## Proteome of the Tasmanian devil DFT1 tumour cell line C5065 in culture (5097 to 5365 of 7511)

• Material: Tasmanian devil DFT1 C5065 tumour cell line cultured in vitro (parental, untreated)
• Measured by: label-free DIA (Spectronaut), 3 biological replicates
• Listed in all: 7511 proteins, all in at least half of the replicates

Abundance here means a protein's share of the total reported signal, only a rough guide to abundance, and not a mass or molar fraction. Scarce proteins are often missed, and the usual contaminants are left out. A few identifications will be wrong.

ZSWIM8 (Zinc finger SWIM-type containing 8): 11 ppm; MBOAT2 (Membrane bound O-acyltransferase domain containing 2): 11 ppm; RELL1 (RELT like 1): 11 ppm; NOM1 (Nucleolar protein with MIF4G domain 1): 11 ppm; YIPF6 (Protein YIPF): 11 ppm; FGFRL1 (Fibroblast growth factor receptor like 1): 11 ppm; CROT (Choline/carnitine acyltransferase domain-containing protein): 11 ppm; ATF7 (Cyclic AMP-dependent transcription factor ATF-7): 11 ppm; SPATA5 (Spermatogenesis associated 5): 11 ppm; UBN2 (Ubinuclein 2): 11 ppm; C1H12orf43 (Protein CUSTOS): 11 ppm; CWC25 (CWC25 spliceosome associated protein homolog): 11 ppm; SMARCD2 (SWI/SNF related, matrix associated, actin dependent regulator of chromatin, subfamily d, member 2): 11 ppm; MIGA2 (Mitoguardin 2): 11 ppm.
TRAF6 (TNF receptor-associated factor): 11 ppm; ACD (Shelterin complex subunit TPP1/Est3 domain-containing protein): 11 ppm; CDK13 (Cyclin dependent kinase 13): 11 ppm; LOC100915643 (Inositol monophosphatase domain containing 1): 11 ppm; TERF2IP (Telomeric repeat-binding factor 2-interacting protein 1): 11 ppm; SLC2A4 (Solute carrier family 2, facilitated glucose transporter member 4): 10 ppm; PPP1R9A (Protein phosphatase 1 regulatory subunit 9A): 10 ppm; EIF2AK2 (Eukaryotic translation initiation factor 2 alpha kinase 2): 10 ppm; LOC116420239 (G-protein coupled receptors family 2 profile 2 domain-containing protein): 10 ppm; MRPL3 (Large ribosomal subunit protein uL3m): 10 ppm; GRAMD1A (VASt domain-containing protein): 10 ppm; DTD2 (D-aminoacyl-tRNA deacylase): 10 ppm; ND4 (NADH-ubiquinone oxidoreductase chain 4): 10 ppm; A0A7N4PNM4 (Cytochrome c oxidase assembly factor COX14): 10 ppm.
RABEP1 (Rabaptin, RAB GTPase binding effector protein 1): 10 ppm; IFT122 (Intraflagellar transport 122): 10 ppm; SLC9A3R1 (PDZ domain-containing protein): 10 ppm; ADAD1 (Adenosine deaminase domain containing 1): 10 ppm; TSEN54 (tRNA splicing endonuclease subunit 54): 10 ppm; MED8 (Mediator of RNA polymerase II transcription subunit 8): 10 ppm; LIMK2 (LIM domain kinase 2): 10 ppm; SPIN1 (Spindlin 1): 10 ppm; TBX2 (T-box transcription factor 2): 10 ppm; WDR54 (WD repeat domain 54): 10 ppm; ZHX2 (Zinc fingers and homeoboxes 2): 10 ppm; A0A7N4P8P5 (LDL receptor related protein 8): 10 ppm; USP34 (Ubiquitin specific peptidase 34): 10 ppm; DAB2IP (DAB2 interacting protein): 10 ppm.
PAK5 (non-specific serine/threonine protein kinase): 10 ppm; MAP3K5 (mitogen-activated protein kinase kinase kinase): 10 ppm; LOC100920521 (Cytochrome P450 family 7 subfamily B member 1): 10 ppm; TFAP2A (Transcription factor AP-2-alpha): 10 ppm; TMEM242 (Transmembrane protein 242): 10 ppm; KAT6B (histone acetyltransferase): 10 ppm; RAB9A (RAB9A, member RAS oncogene family): 10 ppm; MLLT1 (MLLT1 super elongation complex subunit): 10 ppm; LOC100926515 (Acyl-coenzyme A oxidase): 10 ppm; HOOK2 (Hook microtubule tethering protein 2): 10 ppm; DOLK (dolichol kinase): 10 ppm; MON1B (Vacuolar fusion protein MON1 homolog): 10 ppm; PYROXD1 (Pyridine nucleotide-disulfide oxidoreductase domain-containing protein 1): 10 ppm; HEATR5B (HEAT repeat containing 5B): 10 ppm.
COMT (Catechol O-methyltransferase): 10 ppm; ZNF276 (Zinc finger protein 276): 10 ppm, detected in 2 of 3; STXBP6 (Syntaxin binding protein 6): 10 ppm; VPS37A (VPS37A subunit of ESCRT-I): 10 ppm; A0A7N4UYM5 (WW domain containing oxidoreductase): 10 ppm; TBC1D8B (Rab-GAP TBC domain-containing protein): 10 ppm; SMYD2 (N-lysine methyltransferase SMYD2): 10 ppm; BLTP3B (UHRF1 binding protein 1 like): 10 ppm; TJAP1 (Tight junction-associated protein 1 domain-containing protein): 10 ppm; TMEM59 (Transmembrane protein 59): 10 ppm; OSBPL10 (Oxysterol-binding protein): 10 ppm; NPRL3 (GATOR complex protein NPRL3): 10 ppm; YJU2 (Splicing factor YJU2): 10 ppm; PLEKHM2 (Pleckstrin homology and RUN domain containing M2): 10 ppm.
CXXC1 (CXXC-type zinc finger protein 1): 10 ppm; NSRP1 (Nuclear speckle splicing regulatory protein 1): 10 ppm; CLASRP (CLK4 associating serine/arginine rich protein): 10 ppm; SPAG5 (Sperm associated antigen 5): 10 ppm; A0A7N4PW43 (RING-type domain-containing protein): 10 ppm; RABEPK (Rab9 effector protein with kelch motifs): 10 ppm; SUFU (Suppressor of fused homolog): 10 ppm; LOC100927256 (Myotubularin phosphatase domain-containing protein): 10 ppm; AURKB (Aurora kinase): 10 ppm; MRC2 (Mannose receptor C type 2): 10 ppm; PCIF1 (Phosphorylated CTD interacting factor 1): 10 ppm; TAMALIN (Trafficking regulator and scaffold protein tamalin): 10 ppm; ORC3 (Origin recognition complex subunit 3): 10 ppm; AVEN (Apoptosis and caspase activation inhibitor): 10 ppm.
SYAP1 (Synapse associated protein 1): 10 ppm; CDC26 (Anaphase-promoting complex subunit CDC26): 10 ppm; ANO1 (Anoctamin): 10 ppm; FTH1 (Ferritin): 10 ppm; CLMN (Calmin): 10 ppm; GLE1 (mRNA export factor GLE1): 10 ppm; NFYA (Nuclear transcription factor Y subunit): 10 ppm; G3VDX5 (Uncharacterized protein): 10 ppm; NSD2 (Nuclear receptor binding SET domain protein 2): 10 ppm; TMEM126B (Transmembrane protein 126B): 10 ppm; FITM1 (Fat storage-inducing transmembrane protein 1): 10 ppm; PRMT6 (Protein arginine methyltransferase 6): 10 ppm; PHLPP2 (PH domain and leucine rich repeat protein phosphatase 2): 10 ppm; KLHL28 (Kelch like family member 28): 10 ppm.
CARNMT1 (Carnosine N-methyltransferase): 10 ppm; TMLHE (Trimethyllysine dioxygenase, mitochondrial): 10 ppm; POLR3H (DNA-directed RNA polymerase subunit): 10 ppm; HYDIN (HYDIN axonemal central pair apparatus protein): 10 ppm; NDUFA12 (NADH dehydrogenase [ubiquinone] 1 alpha subcomplex subunit 12): 10 ppm; IFT22 (Intraflagellar transport 22): 10 ppm; UTP25 (U3 small nucleolar RNA-associated protein 25 homolog): 10 ppm; LOC105749673 (Coiled-coil domain containing 115): 10 ppm; RGP1 (RGP1 homolog, RAB6A GEF complex partner 1): 10 ppm; CRTC2 (CREB regulated transcription coactivator 2): 10 ppm; KAT7 (histone acetyltransferase): 10 ppm; RAPGEF6 (Rap guanine nucleotide exchange factor 6): 10 ppm; SLC30A5 (Zinc transporter): 10 ppm; TSPAN14 (Tetraspanin): 10 ppm.
BRWD1 (Bromo domain-containing protein): 10 ppm; TM2D2 (TM2 domain containing 2): 10 ppm; LDB1 (LIM domain binding 1): 10 ppm; TXNDC16 (Thioredoxin domain containing 16): 10 ppm; APBB2 (Amyloid beta precursor protein binding family B member 2): 10 ppm; GASK1B (Golgi associated kinase 1B): 10 ppm; KAT5 (Histone acetyltransferase): 10 ppm; SRD5A3 (Polyprenol reductase): 10 ppm; CBLL1 (RING-type E3 ubiquitin transferase): 10 ppm; PHF12 (PHD finger protein 12): 10 ppm; GTF2H3 (General transcription factor IIH subunit 3): 10 ppm; TENT5A (polynucleotide adenylyltransferase): 10 ppm; ANAPC5 (Anaphase-promoting complex subunit 5): 10 ppm; PAOX (Polyamine oxidase): 10 ppm.
GDNF (Glial cell derived neurotrophic factor): 10 ppm; ITPR2 (Inositol 1,4,5-trisphosphate receptor): 10 ppm; C2CD2L (C2CD2 like): 10 ppm; MPPE1 (Metallophosphoesterase 1): 9.9 ppm; AATK (Apoptosis associated tyrosine kinase): 9.9 ppm; INPP4B (Inositol polyphosphate-4-phosphatase type II B): 9.9 ppm; SYN1 (Synapsin I): 9.9 ppm; TAF5L (TATA-box binding protein associated factor 5 like): 9.9 ppm; SUMF2 (Sulfatase-modifying factor enzyme domain-containing protein): 9.9 ppm; SH2D1A (SH2 domain containing 1A): 9.9 ppm; ARNT (Aryl hydrocarbon receptor nuclear translocator): 9.9 ppm; DDA1 (DET1- and DDB1-associated protein 1): 9.9 ppm; SHROOM2 (Shroom family member 2): 9.8 ppm; STK11 (non-specific serine/threonine protein kinase): 9.8 ppm.
PTS (6-pyruvoyl tetrahydrobiopterin synthase): 9.8 ppm; SPTB (Spectrin beta chain): 9.8 ppm; AGPAT2 (1-acyl-sn-glycerol-3-phosphate acyltransferase): 9.8 ppm; REXO4 (RNA exonuclease 4): 9.8 ppm; TBC1D10B (Rab-GAP TBC domain-containing protein): 9.8 ppm; LIG4 (DNA ligase): 9.8 ppm; GTF2E2 (Transcription initiation factor IIE subunit beta): 9.8 ppm; MZT2B (Mitotic spindle organizing protein 2B): 9.8 ppm; R3HDM2 (R3H domain containing 2): 9.8 ppm; JARID2 (Jumonji and AT-rich interaction domain containing 2): 9.8 ppm; A0A7N4V5J8 (MARVEL domain-containing protein): 9.8 ppm; ZNF804A (C2H2-type domain-containing protein): 9.8 ppm; MAD2L1BP (MAD2L1 binding protein): 9.8 ppm; SLC20A2 (Phosphate transporter): 9.8 ppm.
RRAGD (Ras-related GTP-binding protein): 9.8 ppm; MGA (MAX dimerization protein MGA): 9.8 ppm; LOC100920717 (Nucleoporin NSP1-like C-terminal domain-containing protein): 9.7 ppm; MIDEAS (Mitotic deacetylase associated SANT domain protein): 9.7 ppm; MACROD1 (Mono-ADP ribosylhydrolase 1): 9.7 ppm; SLC39A6 (Solute carrier family 39 member 6): 9.7 ppm; CTDSPL2 (CTD small phosphatase like 2): 9.7 ppm; ADA2 (adenosine deaminase): 9.7 ppm; LHPP (Phospholysine phosphohistidine inorganic pyrophosphate phosphatase): 9.7 ppm; PRRG1 (Proline rich and Gla domain 1): 9.7 ppm; ZBTB33 (Zinc finger and BTB domain containing 33): 9.7 ppm; LOC100927532 (Caspase family p20 domain-containing protein): 9.7 ppm; VPS8 (VPS8 subunit of CORVET complex): 9.7 ppm; SACS (Sacsin molecular chaperone): 9.7 ppm.
SIK3 (non-specific serine/threonine protein kinase): 9.7 ppm; TKFC (Triokinase/FMN cyclase): 9.7 ppm; CENPF (Centromere protein F): 9.7 ppm; SGSH (N-sulfoglucosamine sulfohydrolase): 9.7 ppm; A0A7N4NMH5 (Uncharacterized protein): 9.7 ppm; INTS15 (Uncharacterized protein): 9.7 ppm; KCTD13 (Potassium channel tetramerization domain containing 13): 9.7 ppm; AP4M1 (AP-4 complex subunit mu-1): 9.7 ppm; CCDC59 (Coiled-coil domain containing 59): 9.7 ppm; B3GALT6 (Hexosyltransferase): 9.7 ppm; CARD19 (CARD domain-containing protein): 9.7 ppm; RMND1 (Required for meiotic nuclear division 1 homolog): 9.6 ppm; ERCC4 (ERCC excision repair 4, endonuclease catalytic subunit): 9.6 ppm; SLC25A35 (Solute carrier family 25 member 35): 9.6 ppm.
CMPK2 (Cytidine/uridine monophosphate kinase 2): 9.6 ppm; A0A7N4P8U5 (TFIIS-type domain-containing protein): 9.6 ppm; ALKBH5 (RNA demethylase ALKBH5): 9.6 ppm; RASA2 (RAS p21 protein activator 2): 9.6 ppm; ZFYVE9 (Zinc finger FYVE domain-containing protein): 9.6 ppm; MCM3AP (PCI domain-containing protein): 9.6 ppm; ARHGAP5 (Rho GTPase activating protein 5): 9.6 ppm; ZHX1 (Zinc fingers and homeoboxes 1): 9.6 ppm; DNAJB14 (DnaJ heat shock protein family (Hsp40) member B14): 9.6 ppm; TBCEL (Tubulin folding cofactor E like): 9.6 ppm; FAM117B (Family with sequence similarity 117 member B): 9.6 ppm; NCOA3 (Nuclear receptor coactivator): 9.6 ppm; DENND11 (DENN domain-containing protein 11): 9.6 ppm; C2orf69 (Chromosome 2 open reading frame 69): 9.6 ppm.
LOC100928456 (GB1/RHD3-type G domain-containing protein): 9.6 ppm; VANGL1 (Vang-like protein): 9.6 ppm; G3WKP0 (Protein phosphatase 1 regulatory subunit 12B): 9.6 ppm; ZFX (C2H2-type domain-containing protein): 9.5 ppm; CHRNA3 (Cholinergic receptor nicotinic alpha 3 subunit): 9.5 ppm; LOC100913481 (Mitochondrial inner membrane protease subunit): 9.5 ppm; XPO6 (Exportin 6): 9.5 ppm; ITGB4 (Integrin beta): 9.5 ppm, detected in 2 of 3; MPDZ (Multiple PDZ domain crumbs cell polarity complex component): 9.5 ppm; CC2D1B (Coiled-coil and C2 domain containing 1B): 9.5 ppm; FBXO38 (F-box protein 38): 9.5 ppm; PARD3 (Par-3 family cell polarity regulator): 9.5 ppm; INTS6 (Integrator complex subunit 6): 9.5 ppm; DUSP3 (protein-serine/threonine phosphatase): 9.5 ppm.
AGPAT4 (1-acylglycerol-3-phosphate O-acyltransferase 4): 9.5 ppm; PRKCD (protein kinase C): 9.5 ppm; ITCH (E3 ubiquitin-protein ligase): 9.5 ppm; FUT4 (Fucosyltransferase): 9.5 ppm; RNF113A (Ring finger protein 113A): 9.5 ppm; SMG5 (Nonsense-mediated mRNA decay factor): 9.5 ppm; PAWR (PRKC apoptosis WT1 regulator protein): 9.5 ppm; WDR19 (WD repeat domain 19): 9.5 ppm; CIC (HMG box domain-containing protein): 9.5 ppm; PRDM16 (PR/SET domain 16): 9.5 ppm; LOC100934717 (Pericentrin/AKAP-450 centrosomal targeting domain-containing protein): 9.5 ppm; DHX38 (RNA helicase): 9.5 ppm; GLMN (Glomulin, FKBP associated protein): 9.4 ppm; BRAF (non-specific serine/threonine protein kinase): 9.4 ppm.
A0A7N4V1D3 (GSKIP domain-containing protein): 9.4 ppm; MICU1 (Mitochondrial calcium uptake 1): 9.4 ppm; GPN2 (GPN-loop GTPase 2): 9.4 ppm; CDKN2C (Cyclin dependent kinase inhibitor 2C): 9.4 ppm; HHAT (Hedgehog acyltransferase): 9.4 ppm; FER (Tyrosine-protein kinase): 9.4 ppm; RBM43 (RRM domain-containing protein): 9.4 ppm; XRCC4 (X-ray repair cross complementing 4): 9.4 ppm; SMS (Spermine synthase): 9.4 ppm; ABRAXAS1 (BRCA1-A complex subunit Abraxas 1): 9.4 ppm; ANKZF1 (Ankyrin repeat and zinc finger peptidyl tRNA hydrolase 1): 9.4 ppm; SP3 (Sp3 transcription factor): 9.4 ppm; ITGA3 (Integrin subunit alpha 3): 9.4 ppm; DOLPP1 (Dolichyldiphosphatase): 9.4 ppm.
PAQR4 (Progestin and adipoQ receptor family member 4): 9.4 ppm; AAGAB (Alpha and gamma adaptin binding protein): 9.4 ppm; PMF1 (Polyamine modulated factor 1): 9.4 ppm; ABHD17A (Abhydrolase domain containing 17A, depalmitoylase): 9.4 ppm; LOC116422892 (SUZ-C domain-containing protein): 9.4 ppm; PIMREG (PICALM interacting mitotic regulator): 9.4 ppm; DDX59 (RNA helicase): 9.4 ppm; CCNT1 (Cyclin-T1): 9.4 ppm; RGS14 (Regulator of G protein signaling 14): 9.4 ppm; BRAT1 (BRCA1 associated ATM activator 1): 9.4 ppm; RBCK1 (RanBP-type and C3HC4-type zinc finger-containing protein 1): 9.4 ppm; STARD3NL (STARD3 N-terminal like): 9.4 ppm; MPP1 (55 kDa erythrocyte membrane protein): 9.3 ppm; TDP1 (Tyrosyl-DNA phosphodiesterase 1): 9.3 ppm.
LOC100932429 (Inter-alpha-trypsin inhibitor heavy chain 4): 9.3 ppm; LOC100917146 (Sulfotransferase): 9.3 ppm; PEX7 (Peroxin-7): 9.3 ppm; ZFP36L1 (mRNA decay activator protein ZFP36): 9.3 ppm; PPP1R15B (Protein phosphatase 1 regulatory subunit 15B): 9.3 ppm; XPC (XPC complex subunit, DNA damage recognition and repair factor): 9.3 ppm; CMTM4 (CKLF like MARVEL transmembrane domain containing 4): 9.3 ppm; NDEL1 (NudE neurodevelopment protein 1 like 1): 9.3 ppm; CD99L2 (CD99 molecule like 2): 9.3 ppm; STK24 (Serine/threonine kinase 24): 9.3 ppm; NOB1 (RNA-binding protein NOB1): 9.3 ppm; RELN (Reelin): 9.3 ppm; A0A7N4PIJ3 (DUF1977 domain-containing protein): 9.3 ppm; PRCC (Proline rich mitotic checkpoint control factor): 9.3 ppm.
CCDC160 (Coiled-coil domain containing 160): 9.3 ppm; PLCB4 (1-phosphatidylinositol 4,5-bisphosphate phosphodiesterase): 9.3 ppm; GGA2 (Golgi associated, gamma adaptin ear containing, ARF binding protein 2): 9.3 ppm.